fliF (Flagellar M-ring protein), Escherichia coli [P25798]

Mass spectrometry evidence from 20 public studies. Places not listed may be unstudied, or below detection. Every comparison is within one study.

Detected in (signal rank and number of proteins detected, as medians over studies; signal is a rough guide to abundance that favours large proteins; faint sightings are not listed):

- cultured cells — no. 730 of 1900 (16 studies, middle half 490 to 1000)
- cultured cells (Escherichia coli with Escherichia virus T7) — no. 1800 of 2700 (1 study)

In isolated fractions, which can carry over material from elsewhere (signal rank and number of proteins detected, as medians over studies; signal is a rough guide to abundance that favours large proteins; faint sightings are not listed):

- cultured cells, membrane vesicles, gradient fraction 4 — no. 210 of 2000 (1 study)
- cultured cells, inclusion bodies — no. 180 of 1100 (1 study)
- cultured cells, membrane vesicles, gradient fraction 5 — no. 240 of 2000 (1 study)
- cultured cells, membrane vesicles, gradient fraction 3 — no. 240 of 1600 (1 study)
- cultured cells, membrane vesicles, gradient fraction 6 — no. 280 of 2000 (1 study)
- cultured cells, membranes — no. 340 of 2000 (1 study)
- cultured cells, membrane vesicles, gradient fraction 7 — no. 380 of 2000 (1 study)
- cultured cells, membrane vesicles, gradient fraction 11 — no. 420 of 1900 (1 study)
- cultured cells, membrane vesicles, gradient fraction 8 — no. 520 of 2000 (1 study)

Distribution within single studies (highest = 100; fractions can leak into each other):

- fractions of cultured cells: membrane vesicles, gradient fraction 4 100, membrane vesicles, gradient fraction 5 85, membrane vesicles, gradient fraction 3 83, membrane vesicles, gradient fraction 6 66, down to membrane vesicles 35

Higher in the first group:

- periplasmic hGH production (DsbA signal peptide) vs empty vector — Escherichia coli W3110 Δrha cells carrying a rhamnose-inducible expression vector, grown in LB — 1.7-fold (n=3)
- periplasmic hGH production (Hbp signal peptide) vs empty vector — Escherichia coli W3110 Δrha cells carrying a rhamnose-inducible expression vector, grown in LB — 1.7-fold (n=3)
- periplasmic hGH production (OmpA signal peptide) vs empty vector — Escherichia coli W3110 Δrha cells carrying a rhamnose-inducible expression vector, grown in LB — 1.9-fold (n=3)
- human serum vs RPMI medium, 2 h — Escherichia coli clinical strain MS14384 cells — 5.4-fold (n=6)
- human serum vs RPMI medium, 2 h — Escherichia coli clinical strain MS14387 cells — 4.3-fold (n=6)
- miaA deletion vs wild type — extraintestinal pathogenic Escherichia coli strain UTI89 grown in LB to mid-log phase — 2.1-fold (n=3)
- hfq deletion vs wild type — Escherichia coli K-12 MG1655 cells grown in Gutnick minimal medium and nitrogen-starved for 24 h — 5.8-fold (n=3)
- nitroxoline-resistant mutant M7 vs wild type — Escherichia coli ATCC 25922 grown to early stationary phase in Mueller-Hinton broth — 3.4-fold (n=4)

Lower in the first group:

- nitroxoline-resistant mutant M10 vs wild type — Escherichia coli ATCC 25922 grown to early stationary phase in Mueller-Hinton broth — quantified only in wild type (n=4)
- tolC ybjP double deletion vs wild type, exponential phase — Escherichia coli BW25113 cells grown in Mueller Hinton broth, exponential phase — 16-fold (n=3)
- tolC ybjP double deletion vs wild type, stationary phase — Escherichia coli BW25113 cells grown in Mueller Hinton broth, stationary phase — quantified only in WT stationary (n=3)